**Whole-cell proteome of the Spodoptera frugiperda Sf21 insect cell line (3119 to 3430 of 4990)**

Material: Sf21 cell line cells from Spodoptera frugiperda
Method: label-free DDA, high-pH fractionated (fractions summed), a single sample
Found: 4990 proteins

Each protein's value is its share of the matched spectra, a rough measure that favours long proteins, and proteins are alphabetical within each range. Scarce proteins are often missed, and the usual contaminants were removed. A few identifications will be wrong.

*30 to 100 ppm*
LOC118261728 – SFRICE_015452 [A0A2H1W0F4]
LOC118261899 – Zinc finger protein 343 isoform X1 [A0A9R0E240]
LOC118261990 – Uncharacterized protein LOC118261990 [A0A9R0CTL1]
LOC118262056 – Succinyl-CoA:3-ketoacid-coenzyme A transferase [A0A2H1V2Q3]
LOC118262058 – Large ribosomal subunit protein bL20m [Q95UN2]
LOC118262371 – Small RNA 2'-O-methyltransferase [A0A9R0EYY0]
LOC118262380 – Uncharacterized protein LOC118262380 [A0A9R0CU75]
LOC118262420 – Uncharacterized protein C9orf85 homolog [A0A9R0EEX6]
LOC118262551 – mitogen-activated protein kinase kinase [A0A9R0EXL0]
LOC118262687 – Uncharacterized protein LOC118262687 isoform X1 [A0A9R0EFS3]
LOC118262738 – Maternal protein pumilio isoform X1 [A0A9R0EFC1]
LOC118262873 – (3R)-3-hydroxyacyl-CoA dehydrogenase [A0A2H1WGJ6]
LOC118262886 – Box C/D snoRNA protein 1 [A0A9R0EFE5]
LOC118262903 – Mediator of RNA polymerase II transcription subunit 22 [A0A2H1W0I3]
LOC118262950 – Beta-1,4-glucuronyltransferase 1 [A0A9R0CVE4]
LOC118262978 – Folylpolyglutamate synthase [A0A9R0CVG4]
LOC118263041 – Carboxylic ester hydrolase [A0A9R0DUB6]
LOC118263134 – DnaJ homolog subfamily C member 5 [A0A5Q0TYX5]
LOC118263184 – Transcription factor BCFI isoform X1 [A0A9R0CVT2]
LOC118263241 – RWD domain-containing protein 2B [A0A9R0EG77]
LOC118263364 – Spondin-1 [A0A9R0E9Z2]
LOC118263372 – Probable cGMP 3',5'-cyclic phosphodiesterase subunit delta [A0A2H1VGT6]
LOC118263459 – LIM domain transcription factor LMO4.1 isoform X1 [A0A9R0E9K3]
LOC118263469 – Membrane-associated progesterone receptor component 2 [A0A9R0CWB9]
LOC118263494 – U3 small nucleolar RNA-associated protein 11 [A0A9R0CW83]
LOC118263523 – protein-tyrosine-phosphatase [A0A9R0F5X1]
LOC118263541 – Uncharacterized protein LOC118263541 [A0A9R0CWF7]
LOC118263557 – Tetratricopeptide repeat protein 17 isoform X1 [A0A9R0E8Y1]
LOC118263834 – Splicing factor 3A subunit 2 [A0A9R0CWV9]
LOC118263876 – SFRICE_001784 [A0A2H1V1E0]
LOC118263878 – Uncharacterized protein LOC118263878 isoform X1 [A0A9R0E729]
LOC118264071 – E3 ubiquitin-protein ligase [A0A9R0E9Q2]
LOC118264089 – rRNA methyltransferase 2, mitochondrial [A0A9R0CX87]
LOC118264131 – Protein tweety homolog [A0A9R0F688]
LOC118264211 – NADH-ubiquinone oxidoreductase subunit 8 [A0A2H1VBZ2]
LOC118264380 – LOW QUALITY PROTEIN: uncharacterized protein CG5098 [A0A9R0F5E8]
LOC118264524 – Ragulator complex protein LAMTOR2 homolog [A0A2H1W0L2]
LOC118264603 – Lysophospholipid acyltransferase 6 isoform X1 [A0A9R0CXX9]
LOC118264604 – Mitochondrial dicarboxylate carrier [A0A9R0CXW5]
LOC118264605 – Elongator complex protein 6 [A0A9R0EGR2]
LOC118264610 – Serine/threonine-protein kinase ATR [A0A9R0CY26]
LOC118264771 – WD repeat domain phosphoinositide-interacting protein 2 isoform X1 [A0A9R0CY20]
LOC118264899 – Coiled-coil domain-containing protein 97 [A0A9R0CY65]
LOC118264919 – Uncharacterized protein LOC118264919 [A0A9R0EGY1]
LOC118265139 – Mesoderm induction early response protein 1 [A0A2H1VD72]
LOC118265171 – mitogen-activated protein kinase kinase kinase [A0A9R0EH34]
LOC118265173 – Mothers against decapentaplegic homolog [A0A9R0CYI8]
LOC118265174 – Cell adhesion molecule Dscam2 isoform X1 [A0A9R0EA21]
LOC118265321 – Uncharacterized protein KIAA1143 homolog [A0A9R0EHK9]
LOC118265351 – Inactive pancreatic lipase-related protein 1 isoform X1 [A0A9R0CZ08]
LOC118265397 – Carnitine O-palmitoyltransferase 2, mitochondrial [A0A9R0EHN1]
LOC118265471 – Cytochrome c oxidase assembly protein COX20, mitochondrial [A0A2H1V193]
LOC118265500 – SFRICE_017662 [A0A2H1V1M2]
LOC118265540 – Ubiquitin thioesterase [A0A9R0EHR7]
LOC118265548 – Ribosomal protein L44 [Q7KF88]
LOC118265614 – Ubiquitin-ribosomal protein eL40 fusion protein [A0A9R0F4V8]
LOC118265744 – Dystroglycan 1 [A0A9R0DNI7]
LOC118265745 – Retinoblastoma-like protein 1 [A0A9R0CZJ7]
LOC118265779 – LanC-like protein 3 homolog [A0A9R0EHW3]
LOC118265814 – Pleckstrin homology domain-containing family F member 2 isoform X1 [A0A9R0CZG9]
LOC118265866 – CCHC-type zinc finger nucleic acid binding protein isoform X1 [A0A9R0DQ30]
LOC118265883 – RNA 3'-terminal phosphate cyclase [A0A9R0CZN6]
LOC118265925 – Minor histocompatibility antigen H13 [A0A2H1VV03]
LOC118265937 – NADH dehydrogenase [ubiquinone] 1 alpha subcomplex subunit 11 [A0A2H1WS21]
LOC118265953 – Uncharacterized protein LOC118265953 [A0A9R0CZR5]
LOC118266012 – Peroxisomal membrane protein 11B [A0A9R0CZS3]
LOC118266392 – non-specific serine/threonine protein kinase [A0A9R0D003]
LOC118266494 – CD109 antigen [A0A9R0EV50]
LOC118266646 – RNA-binding protein cabeza [A0A9R0D097]
LOC118266685 – tRNA (guanine(9)-N(1))-methyltransferase [A0A9R0EIG5]
LOC118266737 – TAR DNA-binding protein 43 [A0A2H1VAS8]
LOC118266761 – Hemocytin [A0A9R0E4B3]
LOC118266783 – Rho GTPase-activating protein 23 isoform X1 [A0A9R0E4G0]
LOC118266789 – DnaJ homolog subfamily C member 16 [A0A9R0F3P5]
LOC118266791 – intermembrane lipid transfer protein Vps13D [A0A9R0F3J5]
LOC118266891 – Acyl-CoA-binding protein homolog [A0A9R0EIN7]
LOC118266900 – Tumor protein p63-regulated gene 1-like protein isoform X1 [A0A9R0D142]
LOC118266927 – Lys-63-specific deubiquitinase BRCC36 [A0A2H1W977]
LOC118266977 – probable G-protein coupled receptor Mth-like 1 [A0A9R0D120]
LOC118267146 – ADP-ribosylation factor-like protein 6-interacting protein 1 [A0A9R0EIY0]
LOC118267161 – NTF2-related export protein [A0A2H1X255]
LOC118267179 – Germinal-center associated nuclear protein [A0A9R0EIL9]
LOC118267379 – RUN domain-containing protein 1 [A0A2H1WPR8]
LOC118267394 – Glutaredoxin-related protein 5, mitochondrial [A0A2H1W1M9]
LOC118267516 – MOG interacting and ectopic P-granules protein 1 [A0A9R0D267]
LOC118267680 – Uncharacterized protein LOC118267680 isoform X1 [A0A9R0D2D1]
LOC118267978 – Uncharacterized protein LOC118267978 isoform X1 [A0A9R0D2S6]
LOC118268092 – Interleukin-1 receptor-associated kinase 4-like [A0A9R0D2Z3]
LOC118268267 – SFRICE_008488 [A0A2H1WUQ7]
LOC118268307 – Platelet endothelial aggregation receptor 1 [A0A9R0EBP2]
LOC118268469 – Dynactin subunit 4 [A0A9R0F506]
LOC118268496 – Ribonuclease P protein subunit p30 [A0A2H1WQR8]
LOC118268861 – Signal recognition particle receptor subunit beta [A0A9R0EK65]
LOC118269028 – Protein spinster-like isoform X2 [A0A9R0E453]
LOC118269315 – Cell cycle checkpoint protein RAD17 isoform X1 [A0A9R0D4S0]
LOC118269316 – RNA-binding protein with serine-rich domain 1-A [A0A9R0D4W5]
LOC118269332 – F-box/LRR-repeat protein 4 isoform X1 [A0A9R0F226]
LOC118269365 – Zinc finger protein 135 [A0A9R0D4X1]
LOC118269381 – Uncharacterized protein LOC118269381 [A0A9R0EKK2]
LOC118269410 – PHD finger-like domain-containing protein 5A [A0A2H1VQZ0]
LOC118269442 – Cytochrome c oxidase assembly protein COX19 [A0A2H1V0J8]
LOC118269526 – non-specific serine/threonine protein kinase [A0A9R0EBV4]
LOC118269600 – poly(A)-specific ribonuclease [A0A9R0EKS2]
LOC118269616 – Angiotensin-converting enzyme isoform X1 [A0A9R0F7G4]
LOC118269644 – small monomeric GTPase [A0A2H1X0W0]
LOC118269687 – SPARC [A0A9R0D5F5]
LOC118269795 – Pre-mRNA-splicing factor 18 [A0A2H1WCP4]
LOC118269811 – RING finger and transmembrane domain-containing protein 2 [A0A9R0D5P4]
LOC118269824 – Liver carboxylesterase 1F isoform X1 [A0A9R0D602]
LOC118269838 – SFRICE_014899 [A0A2H1V1H3]
LOC118269867 – Ras-related C3 botulinum toxin substrate 1 [A0A2H1VTX6]
LOC118269981 – Uncharacterized protein LOC118269981 [A0A9R0EKK0]
LOC118270041 – Branchpoint-bridging protein [A0A9R0EC58]
LOC118270043 – Histone H2A [A0A2H1VKX0]
LOC118270344 – Nicotinamide/nicotinic acid mononucleotide adenylyltransferase 3 [A0A9R0DUY2]
LOC118270380 – Spermatogenesis-defective protein 39 homolog [A0A9R0DUN5]
LOC118270814 – Mitoferrin isoform X1 [A0A9R0D6W0]
LOC118270894 – Uncharacterized protein LOC118270894 isoform X1 [A0A9R0DR49]
LOC118270972 – Fucosyltransferase [A0A9R0ELK4]
LOC118271574 – Polypeptide N-acetylgalactosaminyltransferase [A0A9R0D7L8]
LOC118272243 – RalBP1-associated Eps domain-containing protein 1 [A0A9R0D8J5]
LOC118272400 – Translocon-associated protein subunit beta [A0A2H1VMR9]
LOC118272520 – diphosphoinositol-polyphosphate diphosphatase [A0A2H1VXY9]
LOC118272569 – Uncharacterized protein LOC118272569 [A0A9R0D938]
LOC118272662 – Ribosomal RNA-processing protein 7 homolog A [A0A9R0D999]
LOC118272686 – Serine/threonine-protein kinase RIO1 [A0A2H1WG08]
LOC118272779 – Cleavage and polyadenylation specificity factor subunit 4 [A0A2H1WR44]
LOC118272799 – RAB6-interacting golgin [A0A9R0D9I5]
LOC118272823 – 5'-deoxynucleotidase HDDC2 [A0A2H1VYV3]
LOC118272871 – Heat shock factor protein isoform X1 [A0A9R0D9I8]
LOC118272910 – Cytosolic Fe-S cluster assembly factor NUBP1 homolog [A0A2H1V348]
LOC118273011 – Mannose-P-dolichol utilization defect 1 protein homolog [A0A2H1WVY8]
LOC118273023 – Activating signal cointegrator 1 complex subunit 1 isoform X1 [A0A9R0D9Z2]
LOC118273055 – Queuine tRNA-ribosyltransferase catalytic subunit 1 [A0A9R0DA86]
LOC118273059 – Protein Dr1 [A0A2H1WCZ5]
LOC118273184 – Transmembrane 9 superfamily member [A0A2H1WXU4]
LOC118273334 – Uricase [A0A9R0DAF5]
LOC118273351 – receptor protein-tyrosine kinase [A0A9R0DUX0]
LOC118273593 – rRNA-processing protein UTP23 homolog [A0A9R0EMX1]
LOC118273922 – G kinase-anchoring protein 1 [A0A2H1VVD9]
LOC118273983 – Secretory carrier-associated membrane protein [A0A9R0DBN4]
LOC118274014 – Alpha-tocopherol transfer protein-like [A0A9R0ENU7]
LOC118274046 – Protein AF-9 [A0A2H1WAF8]
LOC118274174 – Metaxin-1 isoform X1 [A0A9R0DC08]
LOC118274399 – Protein groucho isoform X1 [A0A9R0E9Y5]
LOC118274445 – Polymerase delta-interacting protein 2 isoform X1 [A0A9R0DCM4]
LOC118274452 – BolA-like protein 2 [A0A9R0DCD4]
LOC118274501 – Proline dehydrogenase [A0A9R0DCE7]
LOC118274551 – Vacuolar protein sorting-associated protein 45 [A0A2H1V8P9]
LOC118274745 – Uncharacterized protein LOC118274745 isoform X1 [A0A9R0DCR8]
LOC118274921 – Uncharacterized protein LOC118274921 isoform X1 [A0A9R0EWR2]
LOC118275135 – Mitochondrial import inner membrane translocase subunit TIM22 [A0A2H1WP47]
LOC118275159 – Egalitarian protein homolog [A0A2H1W5M0]
LOC118275260 – protein doublesex [A0A9R0EPP1]
LOC118275381 – Uncharacterized protein LOC118275381 [A0A9R0DDG1]
LOC118275387 – Uncharacterized protein LOC118275387 [A0A9R0DDI8]
LOC118275456 – LysM and putative peptidoglycan-binding domain-containing protein 2 isoform X1 [A0A9R0DDG3]
LOC118275464 – Protein max [A0A9R0EPV5]
LOC118275470 – Optic atrophy 3 protein homolog [A0A9R0DDP1]
LOC118275499 – tRNA-specific adenosine deaminase 2 [A0A9R0DDI9]
LOC118275543 – Large ribosomal subunit protein mL40 [A0A9R0EP90]
LOC118275544 – SFRICE_000571 [A0A2H1VMT0]
LOC118275547 – Mediator of RNA polymerase II transcription subunit 6 [A0A2H1WZB3]
LOC118275603 – DDB1- and CUL4-associated factor 10 isoform X1 [A0A9R0DPY9]
LOC118275852 – Probable methyltransferase-like protein 15 homolog [A0A9R0DE43]
LOC118275866 – Uridine diphosphate glucose pyrophosphatase NUDT14 [A0A9R0DEN3]
LOC118275870 – DNA-directed RNA polymerase II subunit RPB7 [A0A2H1V319]
LOC118275943 – N-alpha-acetyltransferase 40 [A0A9R0EQ67]
LOC118276209 – Protein CREBRF homolog [A0A9R0DEP4]
LOC118276260 – SCY1-like protein 2 [A0A9R0EQA8]
LOC118276276 – Acylphosphatase [A0A2H1V3B6]
LOC118276465 – Uncharacterized protein LOC118276465 isoform X1 [A0A9R0DF23]
LOC118276484 – Lysine-specific histone demethylase [A0A9R0EDJ7]
LOC118276675 – Golgi pH regulator isoform X1 [A0A9R0DFA4]
LOC118276698 – Uncharacterized protein LOC118276698 isoform X1 [A0A9R0DZ17]
LOC118276839 – rRNA 2'-O-methyltransferase fibrillarin [A0A2H1V073]
LOC118277016 – RNA helicase [A0A9R0F1P7]
LOC118277101 – LOW QUALITY PROTEIN: uncharacterized protein LOC118277101 [A0A9R0DG80]
LOC118277199 – alpha-1,2-Mannosidase [A0A9R0DGD9]
LOC118277210 – NADH dehydrogenase [ubiquinone] 1 beta subcomplex subunit 9 [A0A2H1WY34]
LOC118277351 – Trafficking protein particle complex subunit 12 isoform X1 [A0A9R0DFZ4]
LOC118277468 – NF-X1-type zinc finger protein NFXL1 [A0A9R0EQG7]
LOC118277554 – PAN2-PAN3 deadenylation complex subunit PAN3 [A0A2H1V790]
LOC118277590 – isoleucine--tRNA ligase [A0A9R0DRQ3]
LOC118277786 – Bromodomain-containing protein 7 isoform X1 [A0A9R0DX80]
LOC118277798 – Cyclin-dependent kinases regulatory subunit [A0A2H1VH89]
LOC118277833 – FHIP family protein GF15501 isoform X1 [A0A9R0F213]
LOC118278036 – Aurora kinase [A0A9R0DH09]
LOC118278138 – Annexin [A0A9R0DZT6]
LOC118278151 – Nuclear RNA export factor 2 [A0A2H1X0L0]
LOC118278281 – Nischarin [A0A9R0DHX8]
LOC118278580 – Non-structural maintenance of chromosomes element 4 [A0A2H1WAW9]
LOC118278851 – Serine/arginine repetitive matrix protein 2 isoform X1 [A0A9R0F2J4]
LOC118278963 – Uncharacterized protein LOC118278963 isoform X1 [A0A9R0E642]
LOC118279040 – SFRICE_019250 [A0A2H1WBD8]
LOC118279090 – Splicing factor 45 [A0A9R0ERX5]
LOC118279141 – structure-specific endonuclease subunit SLX4 [A0A9R0DW87]
LOC118279156 – La-related protein 6 [A0A2H1WYA8]
LOC118279174 – RNA-binding protein 5-A [A0A9R0EXV0]
LOC118279188 – Uncharacterized protein LOC118279188 [A0A9R0DI17]
LOC118279276 – Small ribosomal subunit protein bS16m [A0A9R0DI86]
LOC118279404 – Transcription factor Ken isoform X1 [A0A9R0DIE0]
LOC118279627 – RNA helicase [A0A9R0ES22]
LOC118279786 – cyclin-dependent kinase [A0A2H1W6R1]
LOC118279826 – Failed axon connections [A0A9R0ESB1]
LOC118279947 – Aldo-keto reductase AKR2E4-like isoform X1 [A0A9R0E3N4]
LOC118279965 – BTB/POZ domain-containing protein 10 [A0A9R0DJA0]
LOC118280008 – Uncharacterized protein LOC118280008 [A0A9R0DIV3]
LOC118280102 – Ras-related protein Rab-31 [A0A9R0E3D8]
LOC118280197 – Sorting nexin-6 isoform X1 [A0A9R0F2C1]
LOC118280217 – non-specific serine/threonine protein kinase [A0A9R0E3C7]
LOC118280318 – DNA-binding protein Ets97D [A0A9R0ETG3]
LOC118280378 – Choline/ethanolamine kinase isoform X1 [A0A9R0E3Q2]
LOC118280388 – Uncharacterized protein LOC118280388 [A0A9R0E2Q2]
LOC118280479 – Ankyrin repeat domain-containing protein 50 isoform X1 [A0A9R0F2A9]
LOC118280563 – Uncharacterized protein LOC118280563 [A0A9R0E2F1]
LOC118280601 – Lysine-specific demethylase RSBN1L [A0A9R0DJS0]
LOC118280635 – LIM domain and actin-binding protein 1 isoform X2 [A0A9R0DZF3]
LOC118280838 – U1 small nuclear ribonucleoprotein 70 kDa [A0A9R0DJN8]
LOC118280907 – Cylicin-1 [A0A9R0DJP7]
LOC118281144 – Tubulin alpha chain [A0A2H1WFF5]
LOC118281232 – Galactose-1-phosphate uridylyltransferase [A0A9R0DK27]
LOC118281611 – Probable mitochondrial glutathione transporter SLC25A40 isoform X1 [A0A9R0DK92]
LOC118281682 – Large ribosomal subunit protein uL15 [Q962T8]
LOC118281806 – 28S ribosomal protein S11, mitochondrial [A0A9R0DKF4]
LOC118282216 – tRNA-dihydrouridine(20a/20b) synthase [A0A9R0DLG5]
LOC118282255 – Histone-lysine N-methyltransferase 2D isoform X1 [A0A2H1VCR0]
LOC118282358 – Bifunctional 3'-phosphoadenosine 5'-phosphosulfate synthase isoform X1 [A0A9R0DL78]
LOC118282417 – Succinate dehydrogenase assembly factor 3 [A0A2H1VYT1]
LOC126910790 – SFRICE_001176 [A0A2H1VJ73]
LOC126910826 – Protein CWC15 homolog [A0A2H1WH32]
LOC126911011 – DnaJ homolog l(2)tid, mitochondrial [A0A9R0DRU7]
LOC126911016 – Uncharacterized protein LOC126911016 [A0A9R0DQX0]
LOC126911442 – DNA repair protein complementing XP-A cells homolog [A0A2H1W8R9]
LOC126911644 – Uncharacterized protein LOC126911644 [A0A9R0DYI8]
LOC126912593 – Vacuolar ATPase assembly integral membrane protein VMA21 homolog [A0A9R0E9T5]
LOC126912805 – Uncharacterized protein LOC126912805 [A0A9R0EBA3]
LOC126912970 – Methylglutaconyl-CoA hydratase, mitochondrial [A0A2H1WVB4]
Mocs2 – Molybdopterin synthase catalytic subunit [A0A2H1WSI8]
RpS16 – Small ribosomal subunit protein uS9 [Q95V31]
SFRICE007371.2 – Heat shock protein 68 [A0A2H1WPI7]
SFRICE012203.2 – SFRICE012203.2 [A0A2H1VC31]
SFRICE_000001 – Large ribosomal subunit protein bL27m [A0A2H1VGX0]
SFRICE_000162 – SFRICE_000162 [A0A2H1VPY4]
SFRICE_000341 – SFRICE_000341 [A0A2H1WN89]
SFRICE_000617 – SFRICE_000617 [A0A2H1V105]
SFRICE_000702 – Large ribosomal subunit protein mL66 [A0A2H1VSN0]
SFRICE_000988 – Pyridine nucleotide-disulfide oxidoreductase domain-containing protein 1 [A0A2H1VBD5]
SFRICE_001663 – Proteasome assembly chaperone 1 [A0A2H1VHJ9]
SFRICE_001739 – Palmitoyltransferase [A0A2H1V670]
SFRICE_001850 – SFRICE_001850 [A0A2H1VXB9]
SFRICE_002455 – SFRICE_002455 [A0A2H1WBM0]
SFRICE_002458 – SFRICE_002458 [A0A2H1WB94]
SFRICE_002485 – SFRICE_002485 [A0A2H1W190]
SFRICE_002641 – SFRICE_002641 [A0A2H1V716]
SFRICE_002765 – SFRICE_002765 [A0A2H1VJZ9]
SFRICE_002820 – SFRICE_002820 [A0A2H1V649]
SFRICE_003064 – SFRICE_003064 [A0A2H1VXD8]
SFRICE_003127 – SFRICE_003127 [A0A2H1WM56]
SFRICE_003410 – SFRICE_003410 [A0A2H1V474]
SFRICE_003489 – SFRICE_003489 [A0A2H1VI39]
SFRICE_003679 – SFRICE_003679 [A0A2H1V394]
SFRICE_003735 – SFRICE_003735 [A0A2H1WC39]
SFRICE_003809 – SFRICE_003809 [A0A2H1WPQ0]
SFRICE_004064 – SFRICE_004064 [A0A2H1V4V8]
SFRICE_004338 – SFRICE_004338 [A0A2H1V8F6]
SFRICE_004567 – H/ACA ribonucleoprotein complex subunit 3 [A0A2H1V2G4]
SFRICE_004909 – Beta-lactamase-like protein 2 homolog [A0A2H1VYX8]
SFRICE_005213 – SFRICE_005213 [A0A2H1WXK3]
SFRICE_005411 – Dynein heavy chain, cytoplasmic [A0A2H1WK37]
SFRICE_005484 – rRNA adenine N(6)-methyltransferase [A0A2H1W125]
SFRICE_005751 – Protein FRG1 homolog [A0A2H1W657]
SFRICE_006871 – SFRICE_006871 [A0A2H1VAK0]
SFRICE_007081 – SFRICE_007081 [A0A2H1VPT0]
SFRICE_007189 – SFRICE_007189 [A0A2H1WEE7]
SFRICE_007208 – SFRICE_007208 [A0A2H1V911]
SFRICE_007370 – SFRICE_007370 [A0A2H1WRC7]
SFRICE_007681 – SFRICE_007681 [A0A2H1V1W5]
SFRICE_008255 – SFRICE_008255 [A0A2H1W2D6]
SFRICE_008425 – SFRICE_008425 [A0A2H1VMH9]
SFRICE_008736 – SFRICE_008736 [A0A2H1VLI4]
SFRICE_008814 – SFRICE_008814 [A0A2H1WAH6]
SFRICE_009898 – SFRICE_009898 [A0A2H1WXS5]
SFRICE_010181 – GCS light chain [A0A2H1WRB6]
SFRICE_011093 – SFRICE_011093 [A0A2H1VJY6]
SFRICE_011110 – Large ribosomal subunit protein bL9m [A0A2H1WW27]
SFRICE_011273 – SFRICE_011273 [A0A2H1WG91]
SFRICE_011456 – SFRICE_011456 [A0A2H1V4D7]
SFRICE_012925 – Methionine aminopeptidase [A0A2H1W0H7]
SFRICE_013177 – SFRICE_013177 [A0A2H1V4T0]
SFRICE_014247 – SFRICE_014247 [A0A2H1WSJ4]
SFRICE_014378 – Beta-galactosidase [A0A2H1WN59]
SFRICE_014572 – SFRICE_014572 [A0A2H1V8Z8]
SFRICE_014937 – SFRICE_014937 [A0A2H1WXL7]
SFRICE_015579 – isocitrate dehydrogenase (NAD(+)) [A0A2H1W4B2]
SFRICE_016892 – SFRICE_016892 [A0A2H1WGH7]
SFRICE_017505 – rRNA adenine N(6)-methyltransferase [A0A2H1WV65]
SFRICE_017542 – Ubiquitin activating enzyme 4 [A0A2H1W8W7]
SFRICE_018937 – SFRICE_018937 [A0A2H1WKW8]
SFRICE_021617 – SFRICE_021617 [A0A2H1VCV4]
SFRICE_021754 – SFRICE_021754 [A0A2H1WDG9]
SFRICE_023454 – SFRICE_023454 [A0A2H1VXP1]
SFRICE_023569 – SFRICE_023569 [A0A2H1WC86]
SFRICE_024638 – Acireductone dioxygenase [A0A2H1VUW4]
SFRICE_024866 – SFRICE_024866 [A0A2H1VTF8]
SFRICE_025407 – SFRICE_025407 [A0A2H1VML6]
SFRICE_029006 – SFRICE_029006 [A0A2H1WKP3]
SFRICE_033736 – SFRICE_033736 [A0A2H1W967]
SFRICE_034045 – SFRICE_034045 [A0A2H1WVZ9]
SFRICE_034609 – SFRICE_034609 [A0A2H1VE12]
SFRICE_035971 – SFRICE_035971 [A0A2H1X106]
Vps60 – Charged multivesicular body protein 5 [A0A1V0JHU4]